CHLRE_09g397993v5 Flagellar associated protein, Chlamydomonas reinhardtii

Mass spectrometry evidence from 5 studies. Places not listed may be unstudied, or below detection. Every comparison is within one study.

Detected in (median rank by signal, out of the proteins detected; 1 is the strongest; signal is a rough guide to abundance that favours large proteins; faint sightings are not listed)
* cultured cells; rank 3700 of 7100 (3 studies, 3400 to 5800)

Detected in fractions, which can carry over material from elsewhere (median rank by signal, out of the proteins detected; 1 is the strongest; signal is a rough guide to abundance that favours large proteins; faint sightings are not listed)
* cilia; rank 230 of 1100 (1 study)
* cultured cells, cilia; rank 240 of 820 (1 study)